# Homo sapiens MRPL11 (Large ribosomal subunit protein uL11m) (entries 1 to 273 of 819)

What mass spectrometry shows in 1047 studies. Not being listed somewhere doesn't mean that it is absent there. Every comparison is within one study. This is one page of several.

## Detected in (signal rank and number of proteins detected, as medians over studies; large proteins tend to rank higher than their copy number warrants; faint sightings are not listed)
PEO1 cells | rank 200 of 6300 (1 study)
SNU-423 cells | rank 210 of 6600 (1 study)
OV231 cells | rank 340 of 7200 (1 study)
NCI-H1975 cells | rank 390 of 7900 (1 study)
AGS cells | rank 320 of 5300 (3 studies, 290 to 1900)
Hep3B2.1-7 cells | rank 400 of 6600 (1 study)
VL-17A cells | rank 470 of 6100 (1 study)
proximal tubular epithelial cells | rank 520 of 6400 (1 study)
NCI-H660 cells | rank 630 of 9500 (1 study)
MD55A3 cells | rank 620 of 7700 (1 study)
N/TERT-1 keratinocytes | rank 600 of 6900 (1 study)
head and neck squamous cell carcinoma tumor | rank 720 of 9200 (1 study)
mammary xenograft tumor (Homo sapiens with Mus musculus) | rank 720 of 8100 (1 study)
HEK293A cells | rank 550 of 4400 (1 study)
OV81.2 cells | rank 790 of 7200 (1 study)
HSC-6 cells | rank 590 of 3200 (1 study)
QBI-293 cells | rank 890 of 7000 (1 study)
Huh7 cells (Homo sapiens with SARS coronavirus) | rank 870 of 6500 (1 study)
OVCAR-3 cells | rank 1000 of 8700 (2 studies, 540 to 1500)
KYSE-270 cells | rank 1000 of 8300 (1 study)
NCI-H23 cells | rank 880 of 6100 (2 studies, 760 to 1000)
A549 cells (Homo sapiens with Influenza B virus) | rank 830 of 5300 (1 study)
pericytes (Homo sapiens with Severe acute respiratory syndrome coronavirus 2) | rank 920 of 6500 (1 study)
293T cells (Homo sapiens with Severe acute respiratory syndrome coronavirus 2) | rank 1000 of 7600 (1 study)
valve interstitial cells | rank 1000 of 7600 (1 study)
MDA-MB-231-LM2 cells | rank 870 of 5600 (1 study)
SK-MEL-147 cells | rank 1100 of 8000 (1 study)
induced hepatocytes | rank 920 of 5900 (1 study)
low-grade serous ovarian carcinoma cell lines | rank 890 of 5500 (1 study)
KM12L4a cells | rank 930 of 5600 (1 study)
Flp-In T-REx 293 cells | rank 1100 of 8300 (1 study)
mesangial cells | rank 1000 of 6800 (1 study)
pericytes (Homo sapiens with Human immunodeficiency virus 1 with Severe acute respiratory syndrome coronavirus 2) | rank 1000 of 6500 (1 study)
CHME3 cells | rank 780 of 3800 (1 study)
NB1 cells | rank 1200 of 8300 (2 studies, 970 to 1400)
TT cells | rank 1200 of 8100 (1 study)
RD cells | rank 1100 of 7700 (2 studies, 910 to 1400)
A549-hACE2 cells | rank 1100 of 6700 (1 study)
A549-hACE2 cells (Homo sapiens with Severe acute respiratory syndrome coronavirus 2) | rank 1100 of 6700 (1 study)
gastric cancer cell lines | rank 1200 of 7500 (1 study)
Huh7 cells | rank 1100 of 7300 (10 studies, middle half 900 to 1600)
SW1463 cells | rank 1200 of 8600 (1 study)
Ishikawa cells | rank 1100 of 6800 (1 study)
BT-474 cells | rank 1000 of 5800 (4 studies, 660 to 3100)
LNCaP AI cells | rank 1100 of 6700 (1 study)
mobilized peripheral blood CD34+ cells | rank 1200 of 8300 (1 study)
HPAC cells | rank 1100 of 6100 (1 study)
BLM cells | rank 1200 of 7700 (1 study)
pancreatic cancer cells | rank 1100 of 6300 (3 studies, 830 to 2000)
EA.hy926 cells | rank 1200 of 7900 (2 studies, 760 to 1700)
Huh7 cells (Homo sapiens with MERS coronavirus) | rank 1100 of 6900 (1 study)
iPSC-derived endothelial cells | rank 1100 of 6700 (1 study)
CD4+ T cells | rank 1200 of 7700 (3 studies, 940 to 1700)
embryonic stem cells | rank 1200 of 7100 (6 studies, 710 to 2100)
Merkel cell carcinoma xenograft tumor (Homo sapiens with Mus musculus) | rank 1400 of 11000 (1 study)
HaCaT cells (Homo sapiens with Human alphaherpesvirus 1) | rank 1100 of 5800 (1 study)
SK-N-SH cells (Homo sapiens with Severe acute respiratory syndrome coronavirus 2) | rank 960 of 4600 (1 study)
pericytes | rank 1200 of 6500 (1 study)
Calu-3 cells | rank 1200 of 7400 (2 studies, 1200 to 1300)
IMR-90 cells | rank 1200 of 7500 (1 study)
differentiated neural progenitor cells | rank 1100 of 5900 (1 study)
HLE-B3 cells | rank 990 of 4600 (1 study)
astrocytes (Homo sapiens with Human immunodeficiency virus 1 with Severe acute respiratory syndrome coronavirus 2) | rank 1100 of 5600 (1 study)
Huh1 cells | rank 1100 of 5900 (2 studies, 820 to 1400)
tumor | rank 1200 of 6200 (1 study)
DAOY cells | rank 1100 of 5900 (2 studies, 600 to 1700)
SK-N-BE(2) cells | rank 1200 of 6600 (2 studies, 790 to 1600)
cancer cell lines | rank 1200 of 6900 (2 studies, 1200 to 1300)
prostate cancer cells | rank 1300 of 7100 (3 studies, 640 to 1400)
KM12C cells | rank 1200 of 6800 (1 study)
bone marrow plasma cells | rank 1100 of 4900 (2 studies)
hepatic progenitor cells | rank 880 of 3400 (1 study)
DKFZ-BT40 cells | rank 1100 of 5600 (1 study)
SW480 and SW620 cells | rank 920 of 3700 (1 study)
hepatocyte-like cells | rank 870 of 3300 (1 study)
U1 cells (Homo sapiens with Human immunodeficiency virus 1) | rank 1200 of 6400 (1 study)
SU.86.86 cells | rank 1400 of 7900 (1 study)
T24 cells | rank 1200 of 6400 (2 studies, 970 to 1500)
VCaP cells | rank 1200 of 6300 (2 studies, 910 to 1500)
KM12 cells | rank 1200 of 5500 (2 studies, 740 to 1600)
pancreatic neuroendocrine neoplasm | rank 1300 of 7000 (1 study)
cultured adipocytes | rank 1200 of 6000 (1 study)
1BR3-hTERT cells | rank 1400 of 7400 (1 study)
HepG2 cells | rank 1200 of 5800 (21 studies, middle half 1000 to 1600)
A2780 cells | rank 1200 of 6100 (4 studies, 720 to 1500)
cultured cancer cells | rank 1500 of 8300 (1 study)
SNU-C5 cells (Homo sapiens with Escherichia coli) | rank 1500 of 9100 (1 study)
astrocytes (Homo sapiens with Severe acute respiratory syndrome coronavirus 2) | rank 1200 of 5600 (1 study)
SK-N-BE(2)-C cells | rank 1100 of 4700 (1 study)
HK-2 cells | rank 1100 of 4600 (2 studies, 960 to 1200)
RPMI-8226 cells | rank 1300 of 6200 (2 studies, 1100 to 1500)
bladder cancer cell lines | rank 1100 of 4900 (1 study)
HBLAK cells | rank 800 of 2400 (1 study)
MCF10A cells | rank 1300 of 6000 (8 studies, middle half 810 to 1500)
SNU-C5 cells | rank 1500 of 8000 (1 study)
22Rv1 cells | rank 1200 of 5100 (9 studies)
ABC-1 cells | rank 970 of 3300 (1 study)
A431 cells | rank 1300 of 6200 (4 studies, 860 to 1700)
leukemic stem/progenitor cells | rank 1500 of 7800 (1 study)
H441 cells | rank 1500 of 7600 (3 studies, 1300 to 1600)
CD4+CCR6+ T cells | rank 1200 of 5000 (1 study)
prostate tumor orthograft (Homo sapiens with Mus musculus) | rank 920 of 3000 (1 study)
MelJuSo cells | rank 1200 of 5000 (2 studies, 1100 to 1300)
neural progenitor cells | rank 1400 of 7300 (3 studies, 1200 to 2300)
SW1990 cells | rank 1400 of 7000 (1 study)
SW1710 cells | rank 860 of 2500 (1 study)
MV4-11 cells | rank 1400 of 6300 (6 studies, 610 to 2400)
SW620 cells | rank 1400 of 6500 (5 studies, 1000 to 1900)
Jurkat cells | rank 1400 of 7000 (10 studies, middle half 1200 to 2500)
decidua | rank 750 of 1900 (1 study)
jejunal enteroids | rank 1400 of 6700 (1 study)
CuFi-5 cells | rank 1100 of 3700 (1 study)
LS180 cells | rank 1800 of 11000 (1 study)
SUM159PT cells | rank 1300 of 5600 (5 studies, 860 to 2100)
WM239A cells | rank 1500 of 7200 (1 study)
glioma stem cells | rank 1500 of 7000 (3 studies, 1300 to 1700)
A549 cells (Homo sapiens with Severe acute respiratory syndrome coronavirus 2) | rank 1200 of 4500 (3 studies, 960 to 1200)
T-ALL cells | rank 1500 of 7500 (1 study)
A549 cells (Homo sapiens with Influenza A virus) | rank 1500 of 7100 (4 studies, 1300 to 2400)
T-REx-293 cells | rank 1500 of 7100 (2 studies, 1300 to 1700)
MCF7 and T47D cells | rank 1500 of 7400 (1 study)
RH36 cells | rank 1200 of 4300 (1 study)
trophectoderm-like cells | rank 1700 of 8600 (1 study)
colon goblet cells | rank 1500 of 6800 (1 study)
SCC-25 cells | rank 1000 of 3300 (1 study)
T47D cells | rank 1200 of 4300 (8 studies, middle half 1100 to 1500)
LP-1 cells | rank 1700 of 8100 (1 study)
A375R cells | rank 1400 of 5600 (1 study)
patient-derived tumoroids | rank 1500 of 6600 (1 study)
neurons | rank 1400 of 5800 (1 study)
skin tumor | rank 1500 of 6500 (1 study)
occipital artery | rank 1200 of 4200 (1 study)
iPSC-derived cardiomyocytes | rank 1400 of 6000 (5 studies, 1100 to 3100)
double-positive cells | rank 1400 of 5800 (1 study)
AML cells | rank 1400 of 6000 (3 studies, 1400 to 1800)
iPSC-derived macrophages | rank 1600 of 7200 (2 studies, 1300 to 1900)
OCI-Ly1 cells | rank 1700 of 7900 (1 study)
stem cell-derived cerebral organoids | rank 1400 of 5600 (1 study)
HEK293 Flp-In cells | rank 1700 of 8400 (1 study)
peripheral blood AML blasts | rank 1400 of 5500 (1 study)
iPSC-derived dopaminergic neurons | rank 1800 of 8800 (1 study)
Huh7 cells (Homo sapiens with Severe acute respiratory syndrome coronavirus 2) | rank 1400 of 5900 (2 studies, 900 to 2000)
synovial membrane | rank 1600 of 7000 (1 study)
CD34+ hematopoietic stem/progenitor cells | rank 1600 of 7000 (1 study)
iPSC-derived astrocytes | rank 1600 of 6800 (4 studies, 550 to 4000)
U251 cells | rank 1400 of 5400 (3 studies, 1100 to 2600)
dermal microvascular endothelial cells | rank 1600 of 6700 (2 studies, 1300 to 1800)
aortic endothelial cells | rank 1500 of 6100 (2 studies, 1100 to 1900)
intestine | rank 980 of 2600 (1 study)
Flp-In 293 cells | rank 1700 of 7700 (1 study)
Hs 578T cells | rank 1400 of 5600 (2 studies, 680 to 2200)
U-87 MG cells | rank 1700 of 7400 (3 studies, 1600 to 1700)
retinal pigment epithelium | rank 1600 of 7100 (1 study)
induced pluripotent stem cells | rank 1700 of 7300 (17 studies, middle half 1200 to 2000)
A-498 cells | rank 1700 of 7400 (1 study)
A549 cells (Homo sapiens with Simian adenovirus Y25 with Severe acute respiratory syndrome coronavirus 2) | rank 1600 of 6400 (1 study)
MOLT-4 cells | rank 1400 of 5600 (2 studies, 1400 to 1500)
lymphoma cell lines | rank 1900 of 9100 (1 study)
Calu-3 cells (Homo sapiens with Severe acute respiratory syndrome coronavirus 2) | rank 1700 of 7400 (4 studies, 1200 to 2000)
SaOS-2 cells | rank 1400 of 5400 (2 studies, 770 to 2100)
RERF-LC-KJ cells | rank 1100 of 3300 (1 study)
brain endothelial cells | rank 1800 of 8500 (1 study)
rectal cancer | rank 1300 of 4000 (1 study)
microglia | rank 1700 of 7200 (1 study)
HT-1080 cells | rank 1800 of 8200 (3 studies, 1400 to 2900)
HMy2.C1R cells | rank 1800 of 7700 (1 study)
HT-29 cells | rank 1700 of 7100 (6 studies, 770 to 2100)
neural stem cells | rank 1800 of 8400 (2 studies, 1600 to 2000)
kidney endothelial cells | rank 1900 of 8500 (1 study)
MM.1S cells | rank 1500 of 5600 (8 studies, middle half 1000 to 2100)
lung endothelial cells | rank 1900 of 8500 (1 study)
endothelial colony forming cells | rank 1800 of 8300 (1 study)
myospheres | rank 1000 of 2500 (1 study)
KM12SM cells | rank 1700 of 6700 (1 study)
HaCaT cells | rank 1500 of 5800 (5 studies, 890 to 2400)
HEK293T cells (Homo sapiens with Human immunodeficiency virus 1) | rank 610 of 890 (1 study)
PSN1 cells | rank 1900 of 8900 (1 study)
HK-2 cells (Homo sapiens with Severe acute respiratory syndrome coronavirus 2) | rank 1300 of 4300 (1 study)
SNU-387 cells | rank 1600 of 6300 (2 studies, 710 to 2500)
OPM-2 cells | rank 1800 of 8100 (1 study)
Expi293F cells | rank 1200 of 3400 (1 study)
jejunal enterocytes | rank 1600 of 6200 (1 study)
jejunal mucosa | rank 1700 of 6400 (1 study)
SH-SY5Y cells | rank 1800 of 7300 (14 studies, middle half 1500 to 2000)
TEX cells | rank 1700 of 6800 (1 study)
C3A cells | rank 1200 of 3400 (1 study)
OVSAHO cells | rank 1500 of 5000 (1 study)
colon cancer cells | rank 1700 of 6100 (1 study)
HMC3 cells | rank 1900 of 8100 (2 studies, 1800 to 2000)
SEM cells | rank 1900 of 8100 (1 study)
THP-1 macrophages (Homo sapiens with Vaccinia virus) | rank 1800 of 7200 (1 study)
Caco-2 cells (Homo sapiens with Severe acute respiratory syndrome coronavirus 2) | rank 1500 of 5100 (4 studies, 1100 to 1800)
HEK293 cells | rank 1700 of 6100 (43 studies, middle half 1300 to 1900)
OECM-1 cells | rank 1800 of 6700 (1 study)
diffuse intrinsic pontine glioma cells | rank 1100 of 2600 (1 study)
HL-60 cells | rank 1600 of 5800 (2 studies, 1500 to 1800)
LS174T cells | rank 1500 of 4700 (2 studies, 1400 to 1600)
brain | rank 1600 of 5500 (2 studies, 540 to 2700)
SK-MEL-28 cells | rank 1800 of 7000 (2 studies, 1300 to 2300)
ChiPS4 cells | rank 1400 of 3900 (1 study)
DKFZ-BT66 cells | rank 1600 of 5700 (1 study)
iPSC-derived neurons | rank 1800 of 6800 (6 studies, 950 to 2200)
293T cells | rank 1600 of 5400 (2 studies, 990 to 2200)
CD4+ CAR-T cells | rank 1600 of 5100 (1 study)
A549 cells | rank 1700 of 6300 (27 studies, middle half 1500 to 2200)
H4 cells | rank 1600 of 5100 (1 study)
LNCaP cells | rank 1600 of 5000 (8 studies, middle half 1100 to 1900)
kidney tubulointerstitium | rank 1800 of 6800 (1 study)
intestinal organoid monolayers (Homo sapiens with microbial community) | rank 1800 of 6300 (1 study)
AC16 cells (Homo sapiens with Severe acute respiratory syndrome coronavirus 2) | rank 1500 of 4400 (1 study)
induced neurons | rank 1900 of 7600 (3 studies, 670 to 2400)
SK-BR-3 cells | rank 1600 of 5600 (3 studies, 640 to 3700)
H9 embryonic stem cells | rank 1500 of 4600 (1 study)
PNT1A cells | rank 1600 of 5300 (1 study)
OKF6/TERT1 cells | rank 1400 of 4100 (1 study)
THP-1 cells | rank 1700 of 5900 (13 studies, middle half 1600 to 2800)
MCF-7 cells | rank 1600 of 5400 (25 studies, middle half 1400 to 2200)
HCT116 cells | rank 1600 of 5400 (31 studies, middle half 1300 to 1900)
kidney tubules | rank 1600 of 5000 (1 study)
COR-L24 cells | rank 2100 of 8500 (1 study)
Panc-1 cells | rank 1800 of 6600 (5 studies, 1500 to 3200)
liver endothelial cells | rank 2100 of 8400 (1 study)
SW480 cells | rank 1800 of 6700 (8 studies, middle half 1600 to 2300)
B-ALL cells | rank 960 of 1800 (1 study)
HAP1 cells | rank 1900 of 7100 (11 studies, middle half 1700 to 2200)
1321N1 cells | rank 2300 of 11000 (1 study)
astrocytes | rank 1400 of 4000 (2 studies, 1400 to 1500)
BT-20 cells | rank 1800 of 6000 (2 studies, 1700 to 1800)
MDA-MB-468 cells | rank 1700 of 5600 (5 studies, 770 to 2200)
medulloblastoma tumor | rank 2100 of 8300 (1 study)
NUGC-4 cells | rank 1100 of 2300 (1 study)
Panc 10.05 cells | rank 1700 of 5500 (1 study)
MIA PaCa-2 cells | rank 1700 of 5600 (10 studies, middle half 1400 to 2000)
MEG-01 cells | rank 2000 of 7300 (2 studies, 1900 to 2000)
THP-1 cells (Homo sapiens with Semliki Forest virus) | rank 1600 of 4900 (1 study)
peripheral blood leukemia cells | rank 1700 of 5600 (3 studies, 1100 to 2000)
RT-112 cells | rank 1200 of 2600 (1 study)
BE(2)-C cells | rank 1700 of 5400 (2 studies, 1100 to 2300)
luminal progenitor cells | rank 1800 of 5800 (1 study)
MEL202 R625G-DEG cells | rank 2000 of 7900 (1 study)
SK-N-SH cells | rank 1300 of 3300 (1 study)
cardiac endothelial cells | rank 2100 of 8400 (1 study)
RPE1 cells | rank 1600 of 4600 (3 studies, 820 to 1900)
BT12 cells | rank 1100 of 2400 (1 study)
GP2d cells | rank 1800 of 6200 (1 study)
iPSC-derived neural cells | rank 2100 of 8300 (1 study)
breast cell lines | rank 1100 of 2300 (1 study)
1411H cells | rank 1100 of 2100 (1 study)
blood outgrowth endothelial cells | rank 2100 of 8300 (1 study)
SK-N-BE(2) cells (Homo sapiens with Human alphaherpesvirus 3) | rank 1800 of 5600 (1 study)
T cells | rank 1500 of 4200 (6 studies, 1200 to 2500)
KBM-7 cells | rank 2000 of 7500 (1 study)
HUVEC | rank 1900 of 6500 (5 studies, 1100 to 2000)
enteroids | rank 1900 of 6300 (1 study)
BeWo b30 cells | rank 1500 of 4000 (1 study)
H292 cells | rank 960 of 1700 (1 study)
MO3.13 cells | rank 1200 of 2400 (2 studies, 860 to 1500)
Caco-2 cells | rank 1800 of 6000 (4 studies, 980 to 4300)
MOLM-13 cells | rank 2100 of 7600 (2 studies, 1700 to 2400)
HEK293T cells | rank 1700 of 5500 (40 studies, middle half 1300 to 2200)
liver sinusoidal endothelial cells | rank 2000 of 6800 (1 study)
U2OS cells | rank 1700 of 5000 (19 studies, middle half 1400 to 1900)
ReN-derived astrocytes | rank 1200 of 2300 (1 study)
SGBS preadipocytes | rank 1200 of 2600 (1 study)
skin organoid epidermis | rank 2000 of 7100 (1 study)
HD-MB03 cells | rank 1600 of 4300 (2 studies)
NALM-6 cells | rank 2200 of 8100 (1 study)
sensorimotor cortex | rank 1400 of 3200 (1 study)
A549 cells (Homo sapiens with Human adenovirus C serotype 5) | rank 1800 of 5600 (1 study)
CHLA-266 cells | rank 1300 of 2700 (1 study)
HFFF-TERT fibroblasts (Homo sapiens with Human betaherpesvirus 5) | rank 2000 of 7000 (2 studies, 1600 to 2400)
NLF cells | rank 1400 of 3600 (1 study)
H1975 cells | rank 1300 of 3000 (1 study)